# acat1 Acetyl-CoA acetyltransferase, mitochondrial in Danio rerio [Q6AZA0]

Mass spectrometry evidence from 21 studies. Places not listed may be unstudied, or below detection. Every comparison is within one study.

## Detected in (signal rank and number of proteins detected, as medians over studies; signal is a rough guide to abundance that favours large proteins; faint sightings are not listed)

• atrium	#44 of 5300 (1 study)
• ventricle	#50 of 5000 (1 study)
• retina	#29 of 1300 (1 study)
• brain	#32 of 800 (1 study)
• liver	#66 of 3000 (2 studies, 55 to 76)
• heart atrium	#66 of 830 (1 study)
• heart	#86 of 1200 (1 study)
• sperm	#210 of 4700 (1 study)
• heart ventricle	#76 of 440 (1 study)
• larval trunk	#300 of 5700 (1 study)
• testis	#150 of 1100 (1 study)
• eye	#240 of 2700 (1 study)
• embryo	#420 of 5700 (2 studies, 400 to 440)
• larva	#260 of 1300 (3 studies, 110 to 850)
• PAC2 cells	#730 of 6400 (1 study)
• tectum and habenula	#270 of 720 (1 study)
• gut	#260 of 480 (1 study)
• medulla oblongata	#400 of 580 (1 study)
• endothelial cells	#800 of 2000 (1 study)

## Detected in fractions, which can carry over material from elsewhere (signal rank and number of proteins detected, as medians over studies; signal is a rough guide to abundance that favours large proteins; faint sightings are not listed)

• retina photoreceptors, outer segments	#120 of 1000 (1 study)
• heart ventricle, decellularized extracellular matrix	#110 of 360 (1 study)
• skeletal muscle, mitochondria	#220 of 1100 (1 study)

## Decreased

• bbs1 knockout vs wild type, in whole eyes of adult zebrafish: 1.7x (n=4)

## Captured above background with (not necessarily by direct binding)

• AHA-labeled (4 mM, 48 h) vs unlabeled control, in BONCAT (DBCO-agarose click) pull-downs from whole zebrafish larvae: 4.8x (n=3)